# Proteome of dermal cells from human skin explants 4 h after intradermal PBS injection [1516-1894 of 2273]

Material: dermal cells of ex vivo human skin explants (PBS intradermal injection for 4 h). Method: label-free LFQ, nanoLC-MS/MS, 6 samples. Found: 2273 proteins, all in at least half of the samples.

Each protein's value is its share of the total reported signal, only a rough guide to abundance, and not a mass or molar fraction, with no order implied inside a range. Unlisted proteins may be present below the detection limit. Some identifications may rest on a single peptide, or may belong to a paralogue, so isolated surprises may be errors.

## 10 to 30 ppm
AAAS, Aladin [Q9NRG9]
AADAC, Arylacetamide deacetylase [P22760]
AASDHPPT, L-aminoadipate-semialdehyde dehydrogenase-phosphopantetheinyl transferase [Q9NRN7]
ABCA12, Glucosylceramide transporter ABCA12 [Q86UK0]
ABCE1, ATP-binding cassette sub-family E member 1 [P61221]
ABCF2, ATP-binding cassette sub-family F member 2 [Q9UG63]
ABHD10, Palmitoyl-protein thioesterase ABHD10, mitochondrial [Q9NUJ1]
ABHD16A, Phosphatidylserine lipase ABHD16A [O95870]
ACBD5/ACBD4, Acyl-CoA-binding domain-containing protein 5 [Q5T8D3]
ACP1, Low molecular weight phosphotyrosine protein phosphatase [P24666]
ACTA1, Actin, alpha skeletal muscle [P68133]
ADAMTS13, A disintegrin and metalloproteinase with thrombospondin motifs 13 [Q76LX8]
ADAR, Double-stranded RNA-specific adenosine deaminase [P55265]
ADPRS, ADP-ribosylhydrolase ARH3 [Q9NX46]
ALDH3A1, Aldehyde dehydrogenase, dimeric NADP-preferring [P30838]
ALG1, Chitobiosyldiphosphodolichol beta-mannosyltransferase [Q9BT22]
ALOX12B, Arachidonate 12-lipoxygenase, 12R-type [O75342]
ANK3, Ankyrin-3 [Q12955]
ANKRD22, Ankyrin repeat domain-containing protein 22 [Q5VYY1]
ARHGEF5, Rho guanine nucleotide exchange factor 5 [Q12774]
ARNT, Aryl hydrocarbon receptor nuclear translocator [P27540]
ARPC1A, Actin-related protein 2/3 complex subunit 1A [Q92747]
ATG2B, Autophagy-related protein 2 homolog B [Q96BY7]
ATP6V0A1, V-type proton ATPase 116 kDa subunit a 1 [Q93050]
ATP6V1F, V-type proton ATPase subunit F [Q16864]
AZGP1, Zinc-alpha-2-glycoprotein [P25311]
BAD, Bcl2-associated agonist of cell death [Q92934]
BAIAP2, BAR/IMD domain-containing adapter protein 2 [Q9UQB8]
BCKDK, Branched-chain alpha-ketoacid dehydrogenase kinase [O14874]
BCL2L13, Bcl-2-like protein 13 [Q9BXK5]
BCS1L, Mitochondrial chaperone BCS1 [Q9Y276]
BICD2/BICD1, Protein bicaudal D homolog 2 [Q8TD16]
BOP1, Ribosome biogenesis protein BOP1 [Q14137]
C6orf132, Uncharacterized protein C6orf132 [Q5T0Z8]
CAMSAP3, Calmodulin-regulated spectrin-associated protein 3 [Q9P1Y5]
CAPRIN1, Caprin-1 [Q14444]
CAPZA1, F-actin-capping protein subunit alpha-1 [P52907]
CC2D1A, Coiled-coil and C2 domain-containing protein 1A [Q6P1N0]
CCDC9, Coiled-coil domain-containing protein 9 [Q9Y3X0]
CCDC93, Coiled-coil domain-containing protein 93 [Q567U6]
CD14, Monocyte differentiation antigen CD14 [P08571]
CD207, C-type lectin domain family 4 member K [Q9UJ71]
CDC42EP4, Cdc42 effector protein 4 [Q9H3Q1]
CDC5L, Cell division cycle 5-like protein [Q99459]
CEP170B, Centrosomal protein of 170 kDa protein B [Q9Y4F5]
CHCHD2/CHCHD2P9, Coiled-coil-helix-coiled-coil-helix domain-containing protein 2 [Q9Y6H1]
CHCHD6, MICOS complex subunit MIC25 [Q9BRQ6]
CHLSN, Protein cholesin [Q9BRJ6]
CHMP4B, Charged multivesicular body protein 4b [Q9H444]
CLCA4, Calcium-activated chloride channel regulator 4 [Q14CN2]
CLUH, Clustered mitochondria protein homolog [O75153]
CNOT1, CCR4-NOT transcription complex subunit 1 [A5YKK6]
COBL, Protein cordon-bleu [O75128]
COL1A1, Collagen alpha-1(I) chain [P02452]
COPS5, COP9 signalosome complex subunit 5 [Q92905]
COX5A, Cytochrome c oxidase subunit 5A, mitochondrial [P20674]
COX6C, Cytochrome c oxidase subunit 6C [P09669]
CPD, Carboxypeptidase D [O75976]
CRK, Adapter molecule crk [P46108]
CSNK2A3/CSNK2A1, Casein kinase II subunit alpha 3 [Q8NEV1]
CSNK2B, Casein kinase II subunit beta [P67870]
CTDP1, RNA polymerase II subunit A C-terminal domain phosphatase [Q9Y5B0]
CTNNA2, Catenin alpha-2 [P26232]
CTNNBL1, Beta-catenin-like protein 1 [Q8WYA6]
CTTNBP2NL, CTTNBP2 N-terminal-like protein [Q9P2B4]
CUX1, Protein CASP [Q13948]
CYTH1/CYTH2/CYTH3, Cytohesin-1 [Q15438]
DBN1, Drebrin [Q16643]
DCTN4, Dynactin subunit 4 [Q9UJW0]
DDAH1, N(G),N(G)-dimethylarginine dimethylaminohydrolase 1 [O94760]
DDX19A/DDX19B, ATP-dependent RNA helicase DDX19A [Q9NUU7]
DDX21, Nucleolar RNA helicase 2 [Q9NR30]
DDX42, ATP-dependent RNA helicase DDX42 [Q86XP3]
DGKA, Diacylglycerol kinase alpha [P23743]
DHODH, Dihydroorotate dehydrogenase (quinone), mitochondrial [Q02127]
DHRS1, Dehydrogenase/reductase SDR family member 1 [Q96LJ7]
DLD, Dihydrolipoyl dehydrogenase, mitochondrial [P09622]
DLGAP4, Disks large-associated protein 4 [Q9Y2H0]
DMAC2L, ATP synthase subunit s, mitochondrial [Q99766]
DNAJB2, DnaJ homolog subfamily B member 2 [P25686]
DNM2, Dynamin-2 [P50570]
DOCK1, Dedicator of cytokinesis protein 1 [Q14185]
DSG3, Desmoglein-3 [P32926]
ECHS1, Enoyl-CoA hydratase, mitochondrial [P30084]
ECI2, Enoyl-CoA delta isomerase 2 [O75521]
EFHD2, EF-hand domain-containing protein D2 [Q96C19]
EFR3A, Protein EFR3 homolog A [Q14156]
EIF3I, Eukaryotic translation initiation factor 3 subunit I [Q13347]
EIF3K, Eukaryotic translation initiation factor 3 subunit K [Q9UBQ5]
EIF3M, Eukaryotic translation initiation factor 3 subunit M [Q7L2H7]
EIF4G2, Eukaryotic translation initiation factor 4 gamma 2 [P78344]
ELOVL1, Very long chain fatty acid elongase 1 [Q9BW60]
EMC3, ER membrane protein complex subunit 3 [Q9P0I2]
EPRS1, Bifunctional glutamate/proline--tRNA ligase [P07814]
EPS8L1, Epidermal growth factor receptor kinase substrate 8-like protein 1 [Q8TE68]
ERLIN2/ERLIN1, Erlin-2 [O94905]
ERMP1, Endoplasmic reticulum metallopeptidase 1 [Q7Z2K6]
ESD, S-formylglutathione hydrolase [P10768]
EXOC6B, Exocyst complex component 6B [Q9Y2D4]
EXOSC10, Exosome complex component 10 [Q01780]
EZR, Ezrin [P15311]
FAF2, FAS-associated factor 2 [Q96CS3]
FAM120B, Constitutive coactivator of peroxisome proliferator-activated receptor gamma [Q96EK7]
FAM83G, Protein FAM83G [A6ND36]
FAT3, Protocadherin Fat 3 [Q8TDW7]
FERMT1, Fermitin family homolog 1 [Q9BQL6]
FERMT2, Fermitin family homolog 2 [Q96AC1]
FIP1L1, Pre-mRNA 3'-end-processing factor FIP1 [Q6UN15]
FRMD6, FERM domain-containing protein 6 [Q96NE9]
FXR2/FMR1, RNA-binding protein FXR2 [P51116]
GALNT1, Polypeptide N-acetylgalactosaminyltransferase 1 [Q10472]
GART, Trifunctional purine biosynthetic protein adenosine-3 [P22102]
GBA1, Lysosomal acid glucosylceramidase [P04062]
GBP2, Guanylate-binding protein 2 [P32456]
GGCT, Gamma-glutamylcyclotransferase [O75223]
GGCX, Vitamin K-dependent gamma-carboxylase [P38435]
GIGYF2, GRB10-interacting GYF protein 2 [Q6Y7W6]
GIMAP5, GTPase IMAP family member 5 [Q96F15]
GJA1, Gap junction alpha-1 protein [P17302]
GLB1, Beta-galactosidase [P16278]
GLOD4, Glyoxalase domain-containing protein 4 [Q9HC38]
GNAO1, Guanine nucleotide-binding protein G(o) subunit alpha [P09471]
GNB4, Guanine nucleotide-binding protein subunit beta-4 [Q9HAV0]
GORASP2, Golgi reassembly-stacking protein 2 [Q9H8Y8]
GSPT1/GSPT2, Eukaryotic peptide chain release factor GTP-binding subunit ERF3A [P15170]
GTF2F1, General transcription factor IIF subunit 1 [P35269]
HAX1, HCLS1-associated protein X-1 [O00165]
HBZ, Hemoglobin subunit zeta [P02008]
HCFC1, Host cell factor 1 [P51610]
HCLS1, Hematopoietic lineage cell-specific protein [P14317]
HDDC2, 5'-deoxynucleotidase HDDC2 [Q7Z4H3]
HLA-E, HLA class I histocompatibility antigen, alpha chain E [P13747]
HMGB1/HMGB1P1, High mobility group protein B1 [P09429]
HMGB2, High mobility group protein B2 [P26583]
HMGCS1, Hydroxymethylglutaryl-CoA synthase, cytoplasmic [Q01581]
HNRNPH3, Heterogeneous nuclear ribonucleoprotein H3 [P31942]
HOOK1, Protein Hook homolog 1 [Q9UJC3]
HYI, Putative hydroxypyruvate isomerase [Q5T013]
ICOSLG, ICOS ligand [O75144]
IDUA, Alpha-L-iduronidase [P35475]
IL1RAP, Interleukin-1 receptor accessory protein [Q9NPH3]
IL4I1, L-amino-acid oxidase [Q96RQ9]
INTS6, Integrator complex subunit 6 [Q9UL03]
IRAK2, Interleukin-1 receptor-associated kinase-like 2 [O43187]
ITPR2, Inositol 1,4,5-trisphosphate-gated calcium channel ITPR2 [Q14571]
ITPR3/ITPR1, Inositol 1,4,5-trisphosphate-gated calcium channel ITPR3 [Q14573]
IVL, Involucrin [P07476]
KARS1, Lysine--tRNA ligase [Q15046]
KLC3, Kinesin light chain 3 [Q6P597]
KPLCE, Protein KPLCE [Q5T750]
KRI1, Protein KRI1 homolog [Q8N9T8]
KRT75, Keratin, type II cytoskeletal 75 [O95678]
KRT80, Keratin, type II cytoskeletal 80 [Q6KB66]
KRT82, Keratin, type II cuticular Hb2 [Q9NSB4]
LACTB, Serine beta-lactamase-like protein LACTB, mitochondrial [P83111]
LAD1, Ladinin-1 [O00515]
LAMB1, Laminin subunit beta-1 [P07942]
LASP1, LIM and SH3 domain protein 1 [Q14847]
LBR, Delta(14)-sterol reductase LBR [Q14739]
LGALSL, Galectin-related protein [Q3ZCW2]
LLGL2, LLGL scribble cell polarity complex component 2 [Q6P1M3]
LMO7, LIM domain only protein 7 [Q8WWI1]
LY6G6C, Lymphocyte antigen 6 complex locus protein G6c [O95867]
LYPLAL1, Lysophospholipase-like protein 1 [Q5VWZ2]
LZIC, Protein LZIC [Q8WZA0]
MAN2C1, Alpha-mannosidase 2C1 [Q9NTJ4]
MAP4, Microtubule-associated protein 4 [P27816]
MAT2B, Methionine adenosyltransferase 2 subunit beta [Q9NZL9]
MBLAC2, Acyl-coenzyme A thioesterase MBLAC2 [Q68D91]
MCCC1, Methylcrotonoyl-CoA carboxylase subunit alpha, mitochondrial [Q96RQ3]
MCM3, DNA replication licensing factor MCM3 [P25205]
MCM7, DNA replication licensing factor MCM7 [P33993]
METTL26, Methyltransferase-like 26 [Q96S19]
MGST1, Microsomal glutathione S-transferase 1 [P10620]
MICAL1, [F-actin]-monooxygenase MICAL1 [Q8TDZ2]
MIOS, GATOR2 complex protein MIOS [Q9NXC5]
MRPL19, Large ribosomal subunit protein bL19m [P49406]
MRPL23, Large ribosomal subunit protein uL23m [Q16540]
MRPS2, Small ribosomal subunit protein uS2m [Q9Y399]
MTA3, Metastasis-associated protein MTA3 [Q9BTC8]
MYBBP1A, Myb-binding protein 1A [Q9BQG0]
MYLK, Myosin light chain kinase, smooth muscle [Q15746]
MZB1, Marginal zone B- and B1-cell-specific protein [Q8WU39]
NAA10, N-alpha-acetyltransferase 10 [P41227]
NACAD, NAC-alpha domain-containing protein 1 [O15069]
NAGA, Alpha-N-acetylgalactosaminidase [P17050]
NASP, Nuclear autoantigenic sperm protein [P49321]
NDRG1, Protein NDRG1 [Q92597]
NDRG2, Protein NDRG2 [Q9UN36]
NDUFB9, NADH dehydrogenase [ubiquinone] 1 beta subcomplex subunit 9 [Q9Y6M9]
NFKB1, Nuclear factor NF-kappa-B p105 subunit [P19838]
NFS1, Cysteine desulfurase [Q9Y697]
NHERF2, Na(+)/H(+) exchange regulatory cofactor NHE-RF2 [Q15599]
NIBAN1, Protein Niban 1 [Q9BZQ8]
NLRX1, NLR family member X1 [Q86UT6]
NMD3, 60S ribosomal export protein NMD3 [Q96D46]
NOP56, Nucleolar protein 56 [O00567]
NOTCH2, Neurogenic locus notch homolog protein 2 [Q04721]
NT5E, 5'-nucleotidase [P21589]
NUDT21, Cleavage and polyadenylation specificity factor subunit 5 [O43809]
OPA1, Dynamin-like GTPase OPA1, mitochondrial [O60313]
OSBP/OSBP2, Oxysterol-binding protein 1 [P22059]
OSBPL8, Oxysterol-binding protein-related protein 8 [Q9BZF1]
OXSR1/STK39, Serine/threonine-protein kinase OSR1 [O95747]
PABPN1, Polyadenylate-binding protein 2 [Q86U42]
PAFAH1B3, Platelet-activating factor acetylhydrolase IB subunit alpha1 [Q15102]
PALMD, Palmdelphin [Q9NP74]
PARG, Poly(ADP-ribose) glycohydrolase [Q86W56]
PARP1, Poly [ADP-ribose] polymerase 1 [P09874]
PCNA, Proliferating cell nuclear antigen [P12004]
PCNX3, Pecanex-like protein 3 [Q9H6A9]
PDIA5, Protein disulfide-isomerase A5 [Q14554]
PDLIM4, PDZ and LIM domain protein 4 [P50479]
PDXDC1, Pyridoxal-dependent decarboxylase domain-containing protein 1 [Q6P996]
PFKFB3/PFKFB4/PFKFB1/…, 6-phosphofructo-2-kinase/fructose-2,6-bisphosphatase 3 [Q16875]
PGAM5, Serine/threonine-protein phosphatase PGAM5, mitochondrial [Q96HS1]
PGM1, Phosphoglucomutase-1 [P36871]
PHACTR4, Phosphatase and actin regulator 4 [Q8IZ21]
PIP, Prolactin-inducible protein [P12273]
PITHD1, PITH domain-containing protein 1 [Q9GZP4]
PITRM1, Presequence protease, mitochondrial [Q5JRX3]
PLCD1, 1-phosphatidylinositol 4,5-bisphosphate phosphodiesterase delta-1 [P51178]
PMM2/PMM1, Phosphomannomutase 2 [O15305]
PNPO, Pyridoxine-5'-phosphate oxidase [Q9NVS9]
POLR1G, DNA-directed RNA polymerase I subunit RPA34 [O15446]
POLR2B, DNA-directed RNA polymerase II subunit RPB2 [P30876]
PPA2, Inorganic pyrophosphatase 2, mitochondrial [Q9H2U2]
PPFIA3/PPFIA2/PPFIA4, Liprin-alpha-3 [O75145]
PPP1R14B, Protein phosphatase 1 regulatory subunit 14B [Q96C90]
PPP2R5D, Serine/threonine-protein phosphatase 2A 56 kDa regulatory subunit delta isoform [Q14738]
PREB, Guanine nucleotide-exchange factor SEC12 [Q9HCU5]
PROM2, Prominin-2 [Q8N271]
PRPF4, U4/U6 small nuclear ribonucleoprotein Prp4 [O43172]
PSMC1, 26S proteasome regulatory subunit 4 [P62191]
PSMD9, 26S proteasome non-ATPase regulatory subunit 9 [O00233]
PTK6, Protein-tyrosine kinase 6 [Q13882]
PTPN12, Tyrosine-protein phosphatase non-receptor type 12 [Q05209]
PYGL, Glycogen phosphorylase, liver form [P06737]
QKI, KH domain-containing RNA-binding protein QKI [Q96PU8]
RABGGTA, Geranylgeranyl transferase type-2 subunit alpha [Q92696]
RABL6, Rab-like protein 6 [Q3YEC7]
RALY, RNA-binding protein Raly [Q9UKM9]
RAP1A, Ras-related protein Rap-1A [P62834]
RBM14, RNA-binding protein 14 [Q96PK6]
RBMX/RBMXL2/RBMXL1/…, RNA-binding motif protein, X chromosome [P38159]
RELA, Transcription factor p65 [Q04206]
REPS1, RalBP1-associated Eps domain-containing protein 1 [Q96D71]
RFTN1, Raftlin [Q14699]
RHOT1, Mitochondrial Rho GTPase 1 [Q8IXI2]
RNF126, E3 ubiquitin-protein ligase RNF126 [Q9BV68]
RNMT, mRNA cap guanine-N(7) methyltransferase [O43148]
ROCK1, Rho-associated protein kinase 1 [Q13464]
RPL10, Large ribosomal subunit protein uL16 [P27635]
RPL10A, Large ribosomal subunit protein uL1 [P62906]
RPL12, Large ribosomal subunit protein uL11 [P30050]
RPL13, Large ribosomal subunit protein eL13 [P26373]
RPL26L1/RPL26, Ribosomal protein uL24-like [Q9UNX3]
RPL36, Large ribosomal subunit protein eL36 [Q9Y3U8]
RPS12, Small ribosomal subunit protein eS12 [P25398]
RPS14, Small ribosomal subunit protein uS11 [P62263]
RPS17, Small ribosomal subunit protein eS17 [P08708]
RPS25, Small ribosomal subunit protein eS25 [P62851]
RPS8, Small ribosomal subunit protein eS8 [P62241]
RTKN, Rhotekin [Q9BST9]
SAE1, SUMO-activating enzyme subunit 1 [Q9UBE0]
SAR1A, Small COPII coat GTPase SAR1A [Q9NR31]
SART1, U4/U6.U5 tri-snRNP-associated protein 1 [O43290]
SBDS, Ribosome maturation protein SBDS [Q9Y3A5]
SCRIB, Protein scribble homolog [Q14160]
SEC16A, Protein transport protein Sec16A [O15027]
SEC24A, Protein transport protein Sec24A [O95486]
SELENOM, Selenoprotein M [Q8WWX9]
SERBP1, SERPINE1 mRNA-binding protein 1 [Q8NC51]
SERPINB2, Plasminogen activator inhibitor 2 [P05120]
SERPINB4, Serpin B4 [P48594]
SERPINB8, Serpin B8 [P50452]
SETMAR, Histone-lysine N-methyltransferase SETMAR [Q53H47]
SF3B1, Splicing factor 3B subunit 1 [O75533]
SIN3A, Paired amphipathic helix protein Sin3a [Q96ST3]
SIRT2, NAD-dependent protein deacetylase sirtuin-2 [Q8IXJ6]
SKIC2, Superkiller complex protein 2 [Q15477]
SLC25A10, Mitochondrial dicarboxylate carrier [Q9UBX3]
SLC25A13, Electrogenic aspartate/glutamate antiporter SLC25A13, mitochondrial [Q9UJS0]
SLC25A22, Mitochondrial glutamate carrier 1 [Q9H936]
SLC27A4, Long-chain fatty acid transport protein 4 [Q6P1M0]
SLIRP, SRA stem-loop-interacting RNA-binding protein, mitochondrial [Q9GZT3]
SLK, STE20-like serine/threonine-protein kinase [Q9H2G2]
SMAD3/SMAD2/SMAD9, Mothers against decapentaplegic homolog 3 [P84022]
SMAP2, Stromal membrane-associated protein 2 [Q8WU79]
SMARCA4, SWI/SNF-related matrix-associated actin-dependent regulator of chromatin subfamily A member 4 [P51532]
SMARCD3, SWI/SNF-related matrix-associated actin-dependent regulator of chromatin subfamily D member 3 [Q6STE5]
SNU13, NHP2-like protein 1 [P55769]
SNW1, SNW domain-containing protein 1 [Q13573]
SNX12, Sorting nexin-12 [Q9UMY4]
SNX27, Sorting nexin-27 [Q96L92]
SNX3, Sorting nexin-3 [O60493]
SNX8, Sorting nexin-8 [Q9Y5X2]
SOWAHC, Ankyrin repeat domain-containing protein SOWAHC [Q53LP3]
SPCS2, Signal peptidase complex subunit 2 [Q15005]
SPINT2, Kunitz-type protease inhibitor 2 [O43291]
SPRR1B/SPRR1A, Cornifin-B [P22528]
SRA1, Steroid receptor RNA activator 1 [Q9HD15]
SRM, Spermidine synthase [P19623]
SRRM2, Serine/arginine repetitive matrix protein 2 [Q9UQ35]
SRSF9, Serine/arginine-rich splicing factor 9 [Q13242]
STRN3, Striatin-3 [Q13033]
STUB1, E3 ubiquitin-protein ligase CHIP [Q9UNE7]
SUCLA2, Succinate--CoA ligase [ADP-forming] subunit beta, mitochondrial [Q9P2R7]
SULT1A4/SULT1A3/SULT1A2/…, Sulfotransferase 1A4 [P0DMN0]
SULT2B1, Sulfotransferase 2B1 [O00204]
SUPT5H, Transcription elongation factor SPT5 [O00267]
SUPT6H, Transcription elongation factor SPT6 [Q7KZ85]
SYTL1, Synaptotagmin-like protein 1 [Q8IYJ3]
SYVN1, E3 ubiquitin-protein ligase synoviolin [Q86TM6]
TACC2, Transforming acidic coiled-coil-containing protein 2 [O95359]
TAOK3, Serine/threonine-protein kinase TAO3 [Q9H2K8]
TAPBP, Tapasin [O15533]
TARDBP, TAR DNA-binding protein 43 [Q13148]
TARS2, Threonine--tRNA ligase, mitochondrial [Q9BW92]
TBCD, Tubulin-specific chaperone D [Q9BTW9]
TBL3, Transducin beta-like protein 3 [Q12788]
TCEA1, Transcription elongation factor A protein 1 [P23193]
TERF2IP, Telomeric repeat-binding factor 2-interacting protein 1 [Q9NYB0]
TF, Serotransferrin [P02787]
TGM1, Protein-glutamine gamma-glutamyltransferase K [P22735]
THBS4, Thrombospondin-4 [P35443]
THUMPD3, tRNA (guanine(6)-N(2))-methyltransferase THUMP3 [Q9BV44]
TIAL1/TIA1, Nucleolysin TIAR [Q01085]
TIE1, Tyrosine-protein kinase receptor Tie-1 [P35590]
TIMM8A, Mitochondrial import inner membrane translocase subunit Tim8 A [O60220]
TMEM132D, Transmembrane protein 132D [Q14C87]
TMEM45A, Transmembrane protein 45A [Q9NWC5]
TMEM50B, Transmembrane protein 50B [P56557]
TNKS1BP1, 182 kDa tankyrase-1-binding protein [Q9C0C2]
TNXB, Tenascin-X [P22105]
TOM1L2, TOM1-like protein 2 [Q6ZVM7]
TOMM70, Mitochondrial import receptor subunit TOM70 [O94826]
TOP2B/TOP2A, DNA topoisomerase 2-beta [Q02880]
TP63, Tumor protein 63 [Q9H3D4]
TRA2B, Transformer-2 protein homolog beta [P62995]
TRAPPC4, Trafficking protein particle complex subunit 4 [Q9Y296]
TRIM28, Transcription intermediary factor 1-beta [Q13263]
TRMT10C, tRNA methyltransferase 10 homolog C [Q7L0Y3]
TRPM4, Transient receptor potential cation channel subfamily M member 4 [Q8TD43]
TSC22D4, TSC22 domain family protein 4 [Q9Y3Q8]
TSSC4, U5 small nuclear ribonucleoprotein TSSC4 [Q9Y5U2]
TTC19, Tetratricopeptide repeat protein 19, mitochondrial [Q6DKK2]
TTC38, Tetratricopeptide repeat protein 38 [Q5R3I4]
TTC39B, Tetratricopeptide repeat protein 39B [Q5VTQ0]
TUBA1C, Tubulin alpha-1C chain [Q9BQE3]
TUBB2B/TUBB2A, Tubulin beta-2B chain [Q9BVA1]
TUBGCP3, Gamma-tubulin complex component 3 [Q96CW5]
TUFT1, Tuftelin [Q9NNX1]
TXNDC17, Thioredoxin domain-containing protein 17 [Q9BRA2]
TXNL1, Thioredoxin-like protein 1 [O43396]
UBAC1, Ubiquitin-associated domain-containing protein 1 [Q9BSL1]
UBE3A, Ubiquitin-protein ligase E3A [Q05086]
UBXN6, UBX domain-containing protein 6 [Q9BZV1]
UMPS, Uridine 5'-monophosphate synthase [P11172]
UNC119B/UNC119, Protein unc-119 homolog B [A6NIH7]
UQCR10, Cytochrome b-c1 complex subunit 9 [Q9UDW1]
USE1, Vesicle transport protein USE1 [Q9NZ43]
USF2, Upstream stimulatory factor 2 [Q15853]
USP10, Ubiquitin carboxyl-terminal hydrolase 10 [Q14694]
USP47, Ubiquitin carboxyl-terminal hydrolase 47 [Q96K76]
VDAC3, Non-selective voltage-gated ion channel VDAC3 [Q9Y277]
VPS26C, Vacuolar protein sorting-associated protein 26C [O14972]
VPS52, Vacuolar protein sorting-associated protein 52 homolog [Q8N1B4]
WASHC5, WASH complex subunit 5 [Q12768]
WBP11, WW domain-binding protein 11 [Q9Y2W2]
WDR43, WD repeat-containing protein 43 [Q15061]
WDR77, Methylosome protein WDR77 [Q9BQA1]
YAP1, Transcriptional coactivator YAP1 [P46937]
YARS1, Tyrosine--tRNA ligase, cytoplasmic [P54577]
YLPM1, YLP motif-containing protein 1 [P49750]
ZC3H15, Zinc finger CCCH domain-containing protein 15 [Q8WU90]
ZC3H18, Zinc finger CCCH domain-containing protein 18 [Q86VM9]
ZC3HAV1, Zinc finger CCCH-type antiviral protein 1 [Q7Z2W4]
ZNRD2, Protein ZNRD2 [O60232]